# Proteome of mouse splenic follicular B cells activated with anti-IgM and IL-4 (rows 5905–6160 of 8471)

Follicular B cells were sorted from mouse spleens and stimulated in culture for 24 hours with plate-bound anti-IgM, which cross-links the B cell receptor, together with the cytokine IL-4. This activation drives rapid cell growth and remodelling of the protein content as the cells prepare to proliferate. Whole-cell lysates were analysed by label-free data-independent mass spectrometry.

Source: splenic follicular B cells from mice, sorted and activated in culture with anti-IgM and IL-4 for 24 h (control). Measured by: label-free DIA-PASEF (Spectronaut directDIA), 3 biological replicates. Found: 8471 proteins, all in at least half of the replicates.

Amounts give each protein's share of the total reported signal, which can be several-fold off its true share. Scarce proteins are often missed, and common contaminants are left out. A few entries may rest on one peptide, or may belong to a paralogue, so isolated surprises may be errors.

Sufu – Suppressor of fused homolog [7.1 ppm]
Lsm5 – U6 snRNA-associated Sm-like protein LSm5 [7.1 ppm]
Malsu1 – Mitochondrial assembly of ribosomal large subunit protein 1 [7.1 ppm]
Rnpepl1 – Aminopeptidase RNPEPL1 [7.1 ppm]
Mapkap1 – Target of rapamycin complex 2 subunit MAPKAP1 [7.1 ppm]
Rnf34 – E3 ubiquitin-protein ligase RNF34 [7.1 ppm]
Gid4 – Glucose-induced degradation protein 4 homolog [7.1 ppm]
Tmt1a – Q8C6Methyltransferase like 7A1 [7 ppm]
P18528 – Ig heavy chain V region 6.96 [7 ppm]
Ndufaf5 – Arginine-hydroxylase NDUFAF5, mitochondrial [7 ppm]
Nde1 – Nuclear distribution protein nudE homolog 1 [7 ppm]
Pphln1 – Periphilin-1 [7 ppm]
Abl2 – Tyrosine-protein kinase ABL2 [7 ppm]
Ptdss2 – Phosphatidylserine synthase 2 [7 ppm]
Ramacl – Q3Predicted gene 10767 [7 ppm]
Insr – Insulin receptor [7 ppm]
Spn – Leukosialin [7 ppm]
Peli1 – E3 ubiquitin-protein ligase pellino homolog 1 [7 ppm]
Hacd2 – Very-long-chain (3R)-3-hydroxyacyl-CoA dehydratase 2 [7 ppm]
Abl1 – Tyrosine-protein kinase ABL1 [7 ppm]
Ptms – Parathymosin [7 ppm]
Vti1a – Vesicle transport through interaction with t-SNAREs homolog 1A [7 ppm]
Ulk1 – Serine/threonine-protein kinase ULK1 [7 ppm]
Tecpr2 – B9Tectonin beta-propeller repeat-containing protein 2 [7 ppm]
Tmem41b – Transmembrane protein 41B [7 ppm]
Gatad1 – GATA zinc finger domain-containing protein 1 [7 ppm]
Fhip1b – FHF complex subunit HOOK-interacting protein 1B [7 ppm]
Cox7a2l – Cytochrome c oxidase subunit 7A2-like, mitochondrial [7 ppm]
Sfmbt1 – Scm-like with four MBT domains protein 1 [7 ppm]
Dhrsx – Polyprenol dehydrogenase [7 ppm]
Ccdc43 – Coiled-coil domain-containing protein 43 [7 ppm]
Sec14l1 – SEC14-like protein 1 [7 ppm]
Rlim – E3 ubiquitin-protein ligase RLIM [7 ppm]
Zdhhc3 – Palmitoyltransferase ZDHHC3 [6.9 ppm]
Hint3 – Adenosine 5'-monophosphoramidase HINT3 [6.9 ppm]
Slx4 – Structure-specific endonuclease subunit SLX4 [6.9 ppm]
Rce1 – CAAX prenyl protease 2 [6.9 ppm]
Pnpla8 – Calcium-independent phospholipase A2-gamma [6.9 ppm]
Atrip – ATR-interacting protein [6.9 ppm]
Nat9 – Alpha/beta-tubulin-N-acetyltransferase 9 [6.9 ppm]
Mgst3 – Glutathione S-transferase 3, mitochondrial [6.9 ppm]
Rtel1 – Regulator of telomere elongation helicase 1 [6.9 ppm]
Resf1 – Retroelement silencing factor 1 [6.9 ppm]
Ncaph – Condensin complex subunit 2 [6.9 ppm]
Syne2 – Nesprin-2 [6.9 ppm]
Tlr3 – Toll-like receptor 3 [6.9 ppm]
Tacc2 – Transforming acidic coiled-coil-containing protein 2 [6.9 ppm]
Slc29a1 – Equilibrative nucleoside transporter 1 [6.9 ppm]
Nlrp4a – NACHT, LRR and PYD domains-containing protein 4A [6.9 ppm]
Stk25 – Serine/threonine-protein kinase 25 [6.9 ppm]
Dusp28 – Dual specificity phosphatase 28 [6.9 ppm]
Cnst – Consortin [6.9 ppm]
Havcr1 – Hepatitis A virus cellular receptor 1 homolog [6.9 ppm]
Bdp1 – Transcription factor TFIIIB component B'' homolog [6.8 ppm]
Tmem9b – Transmembrane protein 9B [6.8 ppm]
Dnajb12 – DnaJ homolog subfamily B member 12 [6.8 ppm]
Cdk2ap1 – Cyclin-dependent kinase 2-associated protein 1 [6.8 ppm]
Slc6a6 – Sodium- and chloride-dependent taurine transporter [6.8 ppm]
Cbfa2t2 – Protein CBFA2T2 [6.8 ppm]
Pgpep1 – Pyroglutamyl-peptidase 1 [6.8 ppm]
Gtpbp2 – GTP-binding protein 2 [6.8 ppm]
Mllt1 – Q8Leukemia-associated protein MLLT1 [6.8 ppm]
Slc25a25 – Mitochondrial adenyl nucleotide antiporter SLC25A25 [6.8 ppm]
Atf6b – Cyclic AMP-dependent transcription factor ATF-6 beta [6.8 ppm]
Mrpl55 – Large ribosomal subunit protein mL55 [6.8 ppm]
Prdm10 – PR domain zinc finger protein 10 [6.8 ppm]
Ppfibp1 – Liprin-beta-1 [6.8 ppm]
Tpst2 – Protein-tyrosine sulfotransferase 2 [6.8 ppm]
Eml1 – Echinoderm microtubule-associated protein-like 1 [6.7 ppm]
Armc7 – Armadillo repeat-containing protein 7 [6.7 ppm]
Egr1 – Early growth response protein 1 [6.7 ppm]
Stard7 – StAR-related lipid transfer protein 7, mitochondrial [6.7 ppm]
Elf4 – ETS-related transcription factor Elf-4 [6.7 ppm]
Pced1b – PC-esterase domain-containing protein 1B [6.7 ppm]
B3gat3 – Galactosylgalactosylxylosylprotein 3-beta-glucuronosyltransferase 3 [6.7 ppm]
Taf15 – F6TATA-box binding protein associated factor 15 [6.7 ppm]
Zmiz1 – Zinc finger MIZ domain-containing protein 1 [6.7 ppm]
Kmt5b – Histone-lysine N-methyltransferase KMT5B [6.7 ppm]
Ralbp1 – RalA-binding protein 1 [6.7 ppm]
Carmil1 – F-actin-uncapping protein LRRC16A [6.7 ppm]
Atf2 – Cyclic AMP-dependent transcription factor ATF-2 [6.7 ppm]
Prkrip1 – PRKR-interacting protein 1 [6.7 ppm]
P01796 – Ig heavy chain V-III region A4 [6.7 ppm]
Abcb8 – Mitochondrial potassium channel ATP-binding subunit [6.7 ppm]
Acbd6 – Acyl-CoA-binding domain-containing protein 6 [6.7 ppm]
Casd1 – N-acetylneuraminate (7)9-O-acetyltransferase [6.7 ppm]
Rsrp1 – Arginine/serine-rich protein 1 [6.7 ppm]
Tubb1 – Tubulin beta-1 chain [6.7 ppm]
Mapk7 – Mitogen-activated protein kinase 7 [6.7 ppm]
Snx33 – Sorting nexin-33 [6.6 ppm]
Bin3 – Bridging integrator 3 [6.6 ppm]
Arsb – Arylsulfatase B [6.6 ppm]
Ubash3b – Ubiquitin-associated and SH3 domain-containing protein B [6.6 ppm]
Pla2g15 – Lysosomal phospholipase A and acyltransferase [6.6 ppm]
Mindy3 – Ubiquitin carboxyl-terminal hydrolase MINDY-3 [6.6 ppm]
Rgs3 – Regulator of G-protein signaling 3 [6.6 ppm]
Rsrc2 – Arginine/serine-rich coiled-coil protein 2 [6.6 ppm]
Irf1 – Interferon regulatory factor 1 [6.6 ppm]
Ap4s1 – AP-4 complex subunit sigma-1 [6.6 ppm]
Pdcd7 – Programmed cell death protein 7 [6.6 ppm]
Usp32 – Ubiquitin carboxyl-terminal hydrolase 32 [6.6 ppm]
Ptbp2 – Polypyrimidine tract-binding protein 2 [6.6 ppm]
Mindy1 – Ubiquitin carboxyl-terminal hydrolase MINDY-1 [6.6 ppm]
Styx – Serine/threonine/tyrosine-interacting protein [6.6 ppm]
Gemin7 – Gem-associated protein 7 [6.6 ppm]
Mterf4 – Transcription termination factor 4, mitochondrial [6.6 ppm]
Nr2c1 – Nuclear receptor subfamily 2 group C member 1 [6.6 ppm]
Fam8a1 – Q3RDD domain-containing protein [6.6 ppm]
Jade3 – Protein Jade-3 [6.6 ppm]
Slc30a7 – Zinc transporter 7 [6.6 ppm]
Nlrp10 – NACHT, LRR and PYD domains-containing protein 10 [6.5 ppm]
Rpl39 – Large ribosomal subunit protein eL39 [6.5 ppm]
Trmt10a – tRNA methyltransferase 10 homolog A [6.5 ppm]
Unc119 – Protein unc-119 homolog A [6.5 ppm]
Usp6nl – USP6 N-terminal-like protein [6.5 ppm]
Abcb6 – ATP-binding cassette sub-family B member 6 [6.5 ppm]
Ammecr1l – AMMECR1-like protein [6.5 ppm]
Pea15 – Astrocytic phosphoprotein PEA-15 [6.5 ppm]
P4ha1 – Prolyl 4-hydroxylase subunit alpha-1 [6.5 ppm]
Surf2 – Surfeit locus protein 2 [6.5 ppm]
Zeb2 – Zinc finger E-box-binding homeobox 2 [6.5 ppm]
Wee1 – Wee1-like protein kinase [6.5 ppm]
Nab1 – NGFI-A-binding protein 1 [6.5 ppm]
Ankrd16 – Ankyrin repeat domain-containing protein 16 [6.5 ppm]
Siae – Sialate O-acetylesterase [6.4 ppm]
Necap1 – Adaptin ear-binding coat-associated protein 1 [6.4 ppm]
Epm2aip1 – EPM2A-interacting protein 1 [6.4 ppm]
Tmem230 – Transmembrane protein 230 [6.4 ppm]
Rmi1 – RecQ-mediated genome instability protein 1 [6.4 ppm]
Mettl18 – Histidine protein methyltransferase 1 homolog [6.4 ppm]
Fchsd1 – F-BAR and double SH3 domains protein 1 [6.4 ppm]
Hmbox1 – Homeobox-containing protein 1 [6.4 ppm]
Epcam – Epithelial cell adhesion molecule [6.4 ppm]
Piezo1 – Piezo-type mechanosensitive ion channel component 1 [6.4 ppm]
Rassf3 – Ras association domain-containing protein 3 [6.4 ppm]
Rapgef4 – Rap guanine nucleotide exchange factor 4 [6.4 ppm]
Nfkbid – NF-kappa-B inhibitor delta [6.4 ppm]
Gins3 – DNA replication complex GINS protein PSF3 [6.4 ppm]
Znf319 – Zinc finger protein 319 [6.4 ppm]
Dapk3 – Death-associated protein kinase 3 [6.4 ppm]
Fbln1 – Fibulin-1 [6.4 ppm]
Usp42 – Ubiquitin carboxyl-terminal hydrolase 42 [6.4 ppm]
Postn – Periostin [6.4 ppm]
Obi1 – ORC ubiquitin ligase 1 [6.3 ppm]
Oma1 – Metalloendopeptidase OMA1, mitochondrial [6.3 ppm]
Tm2d3 – TM2 domain-containing protein 3 [6.3 ppm]
Mmaa – Methylmalonic aciduria type A homolog, mitochondrial [6.3 ppm]
Mlf2 – Myeloid leukemia factor 2 [6.3 ppm]
Acad8 – Isobutyryl-CoA dehydrogenase, mitochondrial [6.3 ppm]
Rpusd3 – Mitochondrial mRNA pseudouridine synthase Rpusd3 [6.3 ppm]
Caap1 – Caspase activity and apoptosis inhibitor 1 [6.3 ppm]
Pibf1 – E9Q6Progesterone immunomodulatory binding factor 1 [6.3 ppm]
Tpst1 – Protein-tyrosine sulfotransferase 1 [6.3 ppm]
Dnajc5 – DnaJ homolog subfamily C member 5 [6.3 ppm]
Ksr1 – Kinase suppressor of Ras 1 [6.3 ppm]
Hs2st1 – Heparan sulfate 2-O-sulfotransferase 1 [6.3 ppm]
Camkk2 – Calcium/calmodulin-dependent protein kinase kinase 2 [6.3 ppm]
Tex264 – Testis-expressed protein 264 homolog [6.3 ppm]
Il17ra – Interleukin-17 receptor A [6.3 ppm]
Hif1an – Hypoxia-inducible factor 1-alpha inhibitor [6.3 ppm]
Haus8 – HAUS augmin-like complex subunit 8 [6.3 ppm]
Rbfa – Putative ribosome-binding factor A, mitochondrial [6.3 ppm]
Scai – Protein SCAI [6.3 ppm]
Cbfa2t3 – Protein CBFA2T3 [6.3 ppm]
Phka1 – Phosphorylase b kinase regulatory subunit alpha, skeletal muscle isoform [6.3 ppm]
Chsy1 – Chondroitin sulfate synthase 1 [6.3 ppm]
Slc31a1 – High affinity copper uptake protein 1 [6.3 ppm]
Pals1 – Protein PALS1 [6.3 ppm]
Znf526 – Zinc finger protein 526 [6.2 ppm]
Irgm2 – Immunity-related GTPase family M protein 2 [6.2 ppm]
Tlr2 – Toll-like receptor 2 [6.2 ppm]
Dnajb5 – DnaJ homolog subfamily B member 5 [6.2 ppm]
Rpp21 – Ribonuclease P protein subunit p21 [6.2 ppm]
Epb41l5 – Band 4.1-like protein 5 [6.2 ppm]
Ppp1r35 – Protein phosphatase 1 regulatory subunit 35 [6.2 ppm]
Ints6l – Integrator complex subunit 6-like [6.2 ppm]
Ctnna2 – Catenin alpha-2 [6.2 ppm]
Tigd2 – Tigger transposable element-derived protein 2 [6.2 ppm]
Pcnx3 – Pecanex-like protein 3 [6.2 ppm]
Nr4a3 – Nuclear receptor subfamily 4 group A member 3 [6.2 ppm]
Tfe3 – Transcription factor E3 [6.2 ppm]
Akt3 – RAC-gamma serine/threonine-protein kinase [6.2 ppm]
Slc9a1 – Sodium/hydrogen exchanger 1 [6.2 ppm]
Aktip – AKT-interacting protein [6.2 ppm]
Exd2 – Exonuclease 3'-5' domain-containing protein 2 [6.2 ppm]
Gpbp1 – Vasculin [6.2 ppm]
Atp7a – Copper-transporting ATPase 1 [6.2 ppm]
Nlrc5 – Protein NLRC5 [6.2 ppm]
Snx18 – Sorting nexin-18 [6.2 ppm]
Ammecr1 – Nuclear protein AMMECR1 [6.2 ppm]
Nfxl1 – E9Q8Nuclear transcription factor, X-box binding-like 1 [6.2 ppm]
Ccdc59 – Thyroid transcription factor 1-associated protein 26 [6.2 ppm]
Vps26b – Vacuolar protein sorting-associated protein 26B [6.1 ppm]
Abhd13 – Protein ABHD13 [6.1 ppm]
Cd36 – Platelet glycoprotein 4 [6.1 ppm]
Mterf3 – Transcription termination factor 3, mitochondrial [6.1 ppm]
Tmem135 – Transmembrane protein 135 [6.1 ppm]
Dgkq – Diacylglycerol kinase theta [6.1 ppm]
Top3a – DNA topoisomerase 3-alpha [6.1 ppm]
Rspry1 – RING finger and SPRY domain-containing protein 1 [6.1 ppm]
Pcgf5 – Polycomb group RING finger protein 5 [6.1 ppm]
Mrs2 – Magnesium transporter MRS2 homolog, mitochondrial [6.1 ppm]
Zcchc2 – Zinc finger CCHC domain-containing protein 2 [6.1 ppm]
Gpatch11 – G patch domain-containing protein 11 [6.1 ppm]
Mrpl30 – Large ribosomal subunit protein uL30m [6.1 ppm]
Mterf1a – Transcription termination factor 1a, mitochondrial [6.1 ppm]
Kdm6b – Lysine-specific demethylase 6B [6.1 ppm]
Tmem68 – DGAT1/2-independent enzyme synthesizing storage lipids [6.1 ppm]
Sec61a2 – Protein transport protein Sec61 subunit alpha isoform 2 [6.1 ppm]
Dyrk1b – Dual specificity tyrosine-phosphorylation-regulated kinase 1B [6.1 ppm]
Tex30 – Testis-expressed protein 30 [6.1 ppm]
Acvr1b – Activin receptor type-1B [6.1 ppm]
Lcmt2 – tRNA wybutosine-synthesizing protein 4 [6.1 ppm]
Kptn – KICSTOR complex protein kaptin [6.1 ppm]
Slc44a1 – Choline transporter-like protein 1 [6.1 ppm]
Fhit – Bis(5'-adenosyl)-triphosphatase [6.1 ppm]
Lnx2 – Ligand of Numb protein X 2 [6.1 ppm]
Pcmtd1 – Protein-L-isoaspartate O-methyltransferase domain-containing protein 1 [6 ppm]
Rusf1 – RUS family member 1 [6 ppm]
Lrrc1 – Leucine-rich repeat-containing protein 1 [6 ppm]
Plekha1 – Pleckstrin homology domain-containing family A member 1 [6 ppm]
Cep68 – Centrosomal protein of 68 kDa [6 ppm]
Pip4p2 – Type 2 phosphatidylinositol 4,5-bisphosphate 4-phosphatase [6 ppm]
Xpr1 – Solute carrier family 53 member 1 [6 ppm]
Zup1 – Zinc finger-containing ubiquitin peptidase 1 [6 ppm]
Abhd2 – Monoacylglycerol lipase ABHD2 [6 ppm]
Med6 – Mediator of RNA polymerase II transcription subunit 6 [6 ppm]
Tmem97 – Sigma intracellular receptor 2 [6 ppm]
Trak2 – Q6P9Trafficking protein, kinesin binding 2 [6 ppm]
Maoa – Amine oxidase [flavin-containing] A [6 ppm]
Poc1a – POC1 centriolar protein homolog A [6 ppm]
Cramp1 – Protein cramped-like [6 ppm]
Q3TTL0 – Uncharacterized protein C3orf38 homolog [6 ppm]
Kif1b – Kinesin-like protein KIF1B [6 ppm]
Tusc3 – Dolichyl-diphosphooligosaccharide--protein glycosyltransferase subunit TUSC3 [6 ppm]
Sav1 – Protein salvador homolog 1 [6 ppm]
Cltb – Clathrin light chain B [6 ppm]
Zbtb17 – Zinc finger and BTB domain-containing protein 17 [6 ppm]
Lrp6 – Low-density lipoprotein receptor-related protein 6 [5.9 ppm]
Hic2 – Hypermethylated in cancer 2 protein [5.9 ppm]
Tcf3 – Transcription factor E2-alpha [5.9 ppm]
Znf628 – Zinc finger protein 628 [5.9 ppm]
Pde6d – Retinal rod rhodopsin-sensitive cGMP 3',5'-cyclic phosphodiesterase subunit delta [5.9 ppm]
Jade1 – Protein Jade-1 [5.9 ppm]
Galnt12 – Polypeptide N-acetylgalactosaminyltransferase 12 [5.9 ppm]
Elk3 – ETS domain-containing protein Elk-3 [5.9 ppm]
Snx19 – Sorting nexin-19 [5.9 ppm]
Deaf1 – Deformed epidermal autoregulatory factor 1 homolog [5.9 ppm]
Plekha3 – Pleckstrin homology domain-containing family A member 3 [5.9 ppm]
Pex12 – Peroxisome assembly protein 12 [5.9 ppm]
Ormdl2 – ORM1-like protein 2 [5.9 ppm]
Abcd4 – Lysosomal cobalamin transporter ABCD4 [5.9 ppm]
Polg2 – DNA polymerase subunit gamma-2 [5.9 ppm]
Cmtr2 – Cap-specific mRNA (nucleoside-2'-O-)-methyltransferase 2 [5.9 ppm]
Med31 – Mediator of RNA polymerase II transcription subunit 31 [5.9 ppm]
Ier3ip1 – Immediate early response 3-interacting protein 1 [5.9 ppm]